**Whole-cell proteome of mock-infected human HaCaT keratinocytes, 4 hours (rows 1–275 of 6605)**

HaCaT cells are a spontaneously immortalized human skin keratinocyte line. In this experiment they were mock-infected and harvested after 4 hours, as the uninfected reference for an experiment on herpes simplex virus 1 and its protein pUL56. Whole-cell lysates were quantified by tandem-mass-tag mass spectrometry with MS3 acquisition.

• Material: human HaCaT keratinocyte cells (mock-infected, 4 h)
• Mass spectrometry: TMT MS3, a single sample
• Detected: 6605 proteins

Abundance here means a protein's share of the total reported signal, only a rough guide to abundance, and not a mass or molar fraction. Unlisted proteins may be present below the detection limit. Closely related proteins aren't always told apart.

| gene | name | amount (%) |
| --- | --- | --- |
| AHNAK | Neuroblast differentiation-associated protein AHNAK | 1.2 |
| PLEC | Plectin | 0.55 |
| MYH9 | Myosin-9 | 0.54 |
| HSPA8 | Heat shock cognate 71 kDa protein | 0.46 |
| HSP90AA1 | Heat shock protein HSP 90-alpha | 0.36 |
| PKM | Pyruvate kinase PKM | 0.35 |
| FLNA | Filamin-A | 0.34 |
| FLNB | Filamin-B | 0.31 |
| DYNC1H1 | Cytoplasmic dynein 1 heavy chain 1 | 0.28 |
| EEF2 | Elongation factor 2 | 0.27 |
| GAPDH | Glyceraldehyde-3-phosphate dehydrogenase | 0.27 |
| MKI67 | Proliferation marker protein Ki-67 | 0.26 |
| HSPA5 | Endoplasmic reticulum chaperone BiP | 0.23 |
| HSPD1 | 60 kDa heat shock protein, mitochondrial | 0.23 |
| MYOF | Myoferlin | 0.23 |
| TUBA1B | Tubulin alpha-1B chain | 0.21 |
| VCL | Vinculin | 0.21 |
| HSP90AB1 | Heat shock protein HSP 90-beta | 0.2 |
| PA2G4 | Proliferation-associated protein 2G4 | 0.2 |
| H4C1 | Histone H4 | 0.2 |
| ENO1 | Alpha-enolase | 0.19 |
| PRKDC | DNA-dependent protein kinase catalytic subunit | 0.19 |
| LMNA | Prelamin-A/C | 0.19 |
| HNRNPM | Heterogeneous nuclear ribonucleoprotein M | 0.18 |
| SFN | 14-3-3 protein sigma | 0.18 |
| PGK1 | Phosphoglycerate kinase 1 | 0.18 |
| STIP1 | Stress-induced-phosphoprotein 1 | 0.18 |
| CLTC | Clathrin heavy chain 1 | 0.17 |
| IQGAP1 | Ras GTPase-activating-like protein IQGAP1 | 0.17 |
| EPRS1 | Bifunctional glutamate/proline--tRNA ligase | 0.17 |
| AHNAK2 | Protein AHNAK2 | 0.17 |
| ANXA1 | Annexin A1 | 0.17 |
| TPR | Nucleoprotein TPR | 0.17 |
| CAST | Calpastatin | 0.16 |
| TAGLN2 | Transgelin-2 | 0.15 |
| CCT8 | T-complex protein 1 subunit theta | 0.15 |
| YWHAE | 14-3-3 protein epsilon | 0.15 |
| SPTBN1 | Spectrin beta chain, non-erythrocytic 1 | 0.15 |
| HSP90B1 | Endoplasmin | 0.15 |
| HNRNPU | Heterogeneous nuclear ribonucleoprotein U | 0.15 |
| H2BC18 | Histone H2B type 2-F | 0.15 |
| HSPA1B | Heat shock 70 kDa protein 1B | 0.15 |
| FASN | Fatty acid synthase | 0.14 |
| PRDX1 | Peroxiredoxin-1 | 0.14 |
| SPTAN1 | Spectrin alpha chain, non-erythrocytic 1 | 0.14 |
| PPIA | Peptidyl-prolyl cis-trans isomerase A | 0.14 |
| RANBP2 | E3 SUMO-protein ligase RanBP2 | 0.14 |
| H2AX | Histone H2AX | 0.14 |
| SFPQ | Splicing factor, proline- and glutamine-rich | 0.14 |
| KTN1 | Kinectin | 0.13 |
| HSPA4 | Heat shock 70 kDa protein 4 | 0.13 |
| NUMA1 | Nuclear mitotic apparatus protein 1 | 0.13 |
| PPL | Periplakin | 0.13 |
| P4HB | Protein disulfide-isomerase | 0.13 |
| ACTN4 | Alpha-actinin-4 | 0.13 |
| NCL | Nucleolin | 0.13 |
| PDIA3 | Protein disulfide-isomerase A3 | 0.13 |
| TUBB4B | Tubulin beta-4B chain | 0.13 |
| CCT5 | T-complex protein 1 subunit epsilon | 0.12 |
| EIF3A | Eukaryotic translation initiation factor 3 subunit A | 0.12 |
| HSPH1 | Heat shock protein 105 kDa | 0.12 |
| PLS3 | Plastin-3 | 0.12 |
| YWHAZ | 14-3-3 protein zeta/delta | 0.12 |
| HNRNPUL2 | Heterogeneous nuclear ribonucleoprotein U-like protein 2 | 0.12 |
| LRPPRC | Leucine-rich PPR motif-containing protein, mitochondrial | 0.12 |
| CCT3 | T-complex protein 1 subunit gamma | 0.12 |
| EZR | Ezrin | 0.12 |
| VCP | Transitional endoplasmic reticulum ATPase | 0.12 |
| HNRNPA2B1 | Heterogeneous nuclear ribonucleoproteins A2/B1 | 0.12 |
| FKBP4 | Peptidyl-prolyl cis-trans isomerase FKBP4 | 0.12 |
| ILF3 | Interleukin enhancer-binding factor 3 | 0.12 |
| CCT4 | T-complex protein 1 subunit delta | 0.12 |
| CCT2 | T-complex protein 1 subunit beta | 0.11 |
| EPPK1 | Epiplakin | 0.11 |
| SYNE2 | Nesprin-2 | 0.11 |
| CCT7 | T-complex protein 1 subunit eta | 0.11 |
| RPL5 | Large ribosomal subunit protein uL18 | 0.11 |
| TCOF1 | Treacle protein | 0.11 |
| EEF1G | Elongation factor 1-gamma | 0.11 |
| XRCC6 | X-ray repair cross-complementing protein 6 | 0.11 |
| EIF4G1 | Eukaryotic translation initiation factor 4 gamma 1 | 0.11 |
| HSPA9 | Stress-70 protein, mitochondrial | 0.1 |
| MAP4 | Microtubule-associated protein 4 | 0.1 |
| RPL3 | Large ribosomal subunit protein uL3 | 0.1 |
| MTHFD1 | C-1-tetrahydrofolate synthase, cytoplasmic | 0.1 |
| RRBP1 | Ribosome-binding protein 1 | 0.1 |
| SF3B2 | Splicing factor 3B subunit 2 | 0.1 |
| FUBP1 | Far upstream element-binding protein 1 | 0.1 |
| SERPINB2 | Plasminogen activator inhibitor 2 | 0.1 |
| HNRNPK | Heterogeneous nuclear ribonucleoprotein K | 0.1 |
| PARP1 | Poly [ADP-ribose] polymerase 1 | 0.1 |
| RPS3 | Small ribosomal subunit protein uS3 | 0.1 |
| GCN1 | Stalled ribosome sensor GCN1 | 0.1 |
| ALDOA | Fructose-bisphosphate aldolase A | 0.099 |
| CTNNA1 | Catenin alpha-1 | 0.099 |
| TRIM29 | Tripartite motif-containing protein 29 | 0.099 |
| DIAPH1 | Protein diaphanous homolog 1 | 0.099 |
| PYGL | Glycogen phosphorylase, liver form | 0.098 |
| ACTB | Actin, cytoplasmic 1 | 0.098 |
| PRPF8 | Pre-mRNA-processing-splicing factor 8 | 0.098 |
| TXN | Thioredoxin | 0.097 |
| GPI | Glucose-6-phosphate isomerase | 0.097 |
| NONO | Non-POU domain-containing octamer-binding protein | 0.096 |
| AARS1 | Alanine--tRNA ligase, cytoplasmic | 0.096 |
| PDIA4 | Protein disulfide-isomerase A4 | 0.096 |
| PSMC3 | 26S proteasome regulatory subunit 6A | 0.095 |
| EIF2S2 | Eukaryotic translation initiation factor 2 subunit 2 | 0.095 |
| ATP5F1A | ATP synthase F(1) complex subunit alpha, mitochondrial | 0.095 |
| TALDO1 | Transaldolase | 0.095 |
| CALR | Calreticulin | 0.094 |
| PSAT1 | Phosphoserine aminotransferase | 0.094 |
| ACLY | ATP-citrate synthase | 0.094 |
| ATP1A1 | Sodium/potassium-transporting ATPase subunit alpha-1 | 0.094 |
| TARS1 | Threonine--tRNA ligase 1, cytoplasmic | 0.094 |
| AHCY | Adenosylhomocysteinase | 0.094 |
| PFN1 | Profilin-1 | 0.093 |
| TJP2 | Tight junction protein 2 | 0.093 |
| TPI1 | Triosephosphate isomerase | 0.092 |
| SNRNP200 | U5 small nuclear ribonucleoprotein 200 kDa helicase | 0.091 |
| ATP5F1B | ATP synthase F(1) complex subunit beta, mitochondrial | 0.091 |
| DHX9 | ATP-dependent RNA helicase A | 0.091 |
| FSCN1 | Fascin | 0.09 |
| MYH10 | Myosin-10 | 0.09 |
| CTNND1 | Catenin delta-1 | 0.09 |
| PCNA | Proliferating cell nuclear antigen | 0.09 |
| NASP | Nuclear autoantigenic sperm protein | 0.09 |
| NME2 | Nucleoside diphosphate kinase B | 0.089 |
| CANX | Calnexin | 0.089 |
| SSB | Lupus La protein | 0.088 |
| SUPT16H | FACT complex subunit SPT16 | 0.088 |
| TKT | Transketolase | 0.087 |
| PSMD1 | 26S proteasome non-ATPase regulatory subunit 1 | 0.087 |
| MSN | Moesin | 0.087 |
| LIMA1 | LIM domain and actin-binding protein 1 | 0.086 |
| DDX21 | Nucleolar RNA helicase 2 | 0.086 |
| SERPINB5 | Serpin B5 | 0.086 |
| TRIM28 | Transcription intermediary factor 1-beta | 0.086 |
| HDLBP | Vigilin | 0.085 |
| HNRNPL | Heterogeneous nuclear ribonucleoprotein L | 0.084 |
| RPL10A | Large ribosomal subunit protein uL1 | 0.084 |
| ALDH1A3 | Retinaldehyde dehydrogenase 3 | 0.084 |
| SMC2 | Structural maintenance of chromosomes protein 2 | 0.084 |
| OLA1 | Obg-like ATPase 1 | 0.084 |
| EVPL | Envoplakin | 0.083 |
| TUFM | Elongation factor Tu, mitochondrial | 0.083 |
| TLN1 | Talin-1 | 0.083 |
| HADHA | Trifunctional enzyme subunit alpha, mitochondrial | 0.082 |
| IFI16 | Gamma-interferon-inducible protein 16 | 0.082 |
| CKAP5 | Cytoskeleton-associated protein 5 | 0.081 |
| RPS10 | Small ribosomal subunit protein eS10 | 0.081 |
| NPM1 | Nucleophosmin | 0.081 |
| SMC1A | Structural maintenance of chromosomes protein 1A | 0.081 |
| SMC4 | Structural maintenance of chromosomes protein 4 | 0.081 |
| LDHA | L-lactate dehydrogenase A chain | 0.08 |
| MYH14 | Myosin-14 | 0.08 |
| RPL4 | Large ribosomal subunit protein uL4 | 0.08 |
| MACF1 | Microtubule-actin cross-linking factor 1, isoforms 1/2/3/4/5 | 0.08 |
| EIF5B | Eukaryotic translation initiation factor 5B | 0.08 |
| COPB2 | Coatomer subunit beta' | 0.079 |
| GSTP1 | Glutathione S-transferase P | 0.079 |
| PABPC4 | Polyadenylate-binding protein 4 | 0.079 |
| PRRC2C | Protein PRRC2C | 0.079 |
| UBA1 | Ubiquitin-like modifier-activating enzyme 1 | 0.078 |
| NUDC | Nuclear migration protein nudC | 0.078 |
| GDI2 | Rab GDP dissociation inhibitor beta | 0.078 |
| IDH1 | Isocitrate dehydrogenase [NADP] cytoplasmic | 0.077 |
| YARS1 | Tyrosine--tRNA ligase, cytoplasmic | 0.077 |
| EIF3B | Eukaryotic translation initiation factor 3 subunit B | 0.077 |
| TFRC | Transferrin receptor protein 1 | 0.076 |
| PABPC1 | Polyadenylate-binding protein 1 | 0.076 |
| ACTN1 | Alpha-actinin-1 | 0.076 |
| IPO5 | Importin-5 | 0.075 |
| PSMC5 | 26S proteasome regulatory subunit 8 | 0.075 |
| CSDE1 | Cold shock domain-containing protein E1 | 0.075 |
| GARS1 | Glycine--tRNA ligase | 0.074 |
| SMC3 | Structural maintenance of chromosomes protein 3 | 0.074 |
| HUWE1 | E3 ubiquitin-protein ligase HUWE1 | 0.074 |
| MATR3 | Matrin-3 | 0.074 |
| MYBBP1A | Myb-binding protein 1A | 0.074 |
| ITGB4 | Integrin beta-4 | 0.074 |
| EIF4B | Eukaryotic translation initiation factor 4B | 0.074 |
| YWHAQ | 14-3-3 protein theta | 0.074 |
| XRCC5 | X-ray repair cross-complementing protein 5 | 0.073 |
| RPS9 | Small ribosomal subunit protein uS4 | 0.073 |
| SND1 | Staphylococcal nuclease domain-containing protein 1 | 0.072 |
| TCP1 | T-complex protein 1 subunit alpha | 0.072 |
| SLK | STE20-like serine/threonine-protein kinase | 0.072 |
| ATIC | Bifunctional purine biosynthesis protein ATIC | 0.072 |
| PDCD11 | Protein RRP5 homolog | 0.072 |
| CAND1 | Cullin-associated NEDD8-dissociated protein 1 | 0.072 |
| KHSRP | Far upstream element-binding protein 2 | 0.072 |
| ARCN1 | Coatomer subunit delta | 0.072 |
| TOP1 | DNA topoisomerase 1 | 0.072 |
| GART | Trifunctional purine biosynthetic protein adenosine-3 | 0.071 |
| GLUD1 | Glutamate dehydrogenase 1, mitochondrial | 0.071 |
| MYL6 | Myosin light polypeptide 6 | 0.071 |
| RPL30 | Large ribosomal subunit protein eL30 | 0.071 |
| BCAP31 | B-cell receptor-associated protein 31 | 0.071 |
| RAD50 | DNA repair protein RAD50 | 0.071 |
| PYGB | Glycogen phosphorylase, brain form | 0.07 |
| LAMA3 | Laminin subunit alpha-3 | 0.07 |
| PSMD2 | 26S proteasome non-ATPase regulatory subunit 2 | 0.07 |
| CAPN1 | Calpain-1 catalytic subunit | 0.069 |
| KIF5B | Kinesin-1 heavy chain | 0.069 |
| PSMC2 | 26S proteasome regulatory subunit 7 | 0.069 |
| EIF3D | Eukaryotic translation initiation factor 3 subunit D | 0.069 |
| GTF2I | General transcription factor II-I | 0.069 |
| TOP2A | DNA topoisomerase 2-alpha | 0.069 |
| GMPS | GMP synthase [glutamine-hydrolyzing] | 0.069 |
| CHD4 | Chromodomain-helicase-DNA-binding protein 4 | 0.069 |
| HNRNPR | Heterogeneous nuclear ribonucleoprotein R | 0.068 |
| TOMM70 | Mitochondrial import receptor subunit TOM70 | 0.068 |
| CELF1 | CUGBP Elav-like family member 1 | 0.068 |
| DARS1 | Aspartate--tRNA ligase, cytoplasmic | 0.067 |
| MTREX | Exosome RNA helicase MTR4 | 0.067 |
| PCBP3 | Poly(rC)-binding protein 3 | 0.067 |
| CSE1L | Exportin-2 | 0.067 |
| NOP56 | Nucleolar protein 56 | 0.067 |
| IARS1 | Isoleucine--tRNA ligase, cytoplasmic | 0.066 |
| EGFR | Epidermal growth factor receptor | 0.066 |
| COPA | Coatomer subunit alpha | 0.066 |
| COPB1 | Coatomer subunit beta | 0.066 |
| MDH2 | Malate dehydrogenase, mitochondrial | 0.066 |
| CD44 | CD44 antigen | 0.066 |
| CCT6A | T-complex protein 1 subunit zeta | 0.066 |
| CACYBP | Calcyclin-binding protein | 0.066 |
| SLC3A2 | Amino acid transporter heavy chain SLC3A2 | 0.065 |
| PPME1 | Protein phosphatase methylesterase 1 | 0.065 |
| ATP2A2 | Sarcoplasmic/endoplasmic reticulum calcium ATPase 2 | 0.065 |
| UBR4 | E3 ubiquitin-protein ligase UBR4 | 0.065 |
| MYO1B | Unconventional myosin-Ib | 0.065 |
| RPS27A | Ubiquitin-ribosomal protein eS31 fusion protein | 0.065 |
| EIF5 | Eukaryotic translation initiation factor 5 | 0.065 |
| PFKP | ATP-dependent 6-phosphofructokinase, platelet type | 0.065 |
| RARS1 | Arginine--tRNA ligase, cytoplasmic | 0.065 |
| CNN2 | Calponin-2 | 0.064 |
| CFL1 | Cofilin-1 | 0.064 |
| ADAR | Double-stranded RNA-specific adenosine deaminase | 0.064 |
| RPN1 | Dolichyl-diphosphooligosaccharide--protein glycosyltransferase subunit 1 | 0.064 |
| DDB1 | DNA damage-binding protein 1 | 0.064 |
| EIF4G2 | Eukaryotic translation initiation factor 4 gamma 2 | 0.064 |
| NAP1L1 | Nucleosome assembly protein 1-like 1 | 0.064 |
| LMNB1 | Lamin-B1 | 0.063 |
| RNF20 | E3 ubiquitin-protein ligase BRE1A | 0.063 |
| DDX5 | Probable ATP-dependent RNA helicase DDX5 | 0.063 |
| SERPINH1 | Serpin H1 | 0.063 |
| SF3B1 | Splicing factor 3B subunit 1 | 0.063 |
| PNN | Pinin | 0.063 |
| NAA15 | N-alpha-acetyltransferase 15, NatA auxiliary subunit | 0.063 |
| TPM3 | Tropomyosin alpha-3 chain | 0.063 |
| RPL32 | Large ribosomal subunit protein eL32 | 0.062 |
| PKP3 | Plakophilin-3 | 0.062 |
| MCM6 | DNA replication licensing factor MCM6 | 0.062 |
| TNKS1BP1 | 182 kDa tankyrase-1-binding protein | 0.062 |
| CAPNS1 | Calpain small subunit 1 | 0.062 |
| ANXA8L1 | Annexin A8-like protein 1 | 0.062 |
| PGAM1 | Phosphoglycerate mutase 1 | 0.062 |
| SF3B3 | Splicing factor 3B subunit 3 | 0.062 |
| NOLC1 | Nucleolar and coiled-body phosphoprotein 1 | 0.062 |
| EIF2S1 | Eukaryotic translation initiation factor 2 subunit 1 | 0.061 |
| FH | Fumarate hydratase, mitochondrial | 0.061 |
| EIF2A | Eukaryotic translation initiation factor 2A | 0.061 |
| EIF4A1 | Eukaryotic initiation factor 4A-I | 0.061 |
| PPIB | Peptidyl-prolyl cis-trans isomerase B | 0.061 |
| HMGB1 | High mobility group protein B1 | 0.061 |
| FLII | Protein flightless-1 homolog | 0.061 |
| MYO18A | Unconventional myosin-XVIIIa | 0.061 |
| USP9X | Ubiquitin carboxyl-terminal hydrolase 9X | 0.061 |
| HADHB | Trifunctional enzyme subunit beta, mitochondrial | 0.061 |
| HNRNPC | Heterogeneous nuclear ribonucleoproteins C1/C2 | 0.061 |
| RUVBL2 | RuvB-like 2 | 0.061 |
| DDX46 | Probable ATP-dependent RNA helicase DDX46 | 0.06 |
| DDX3X | ATP-dependent RNA helicase DDX3X | 0.059 |
| PHGDH | D-3-phosphoglycerate dehydrogenase | 0.059 |
| PUF60 | Poly(U)-binding-splicing factor PUF60 | 0.059 |

Cytoskeletal scaffolds lead the list, including AHNAK, plectin, myosin-9 and filamins. Molecular chaperones (HSC70, HSP90, BiP, HSP60) and glycolytic enzymes such as pyruvate kinase, GAPDH, enolase and PGK1 are also near the top. High Ki-67 and PA2G4 reflect actively proliferating cells.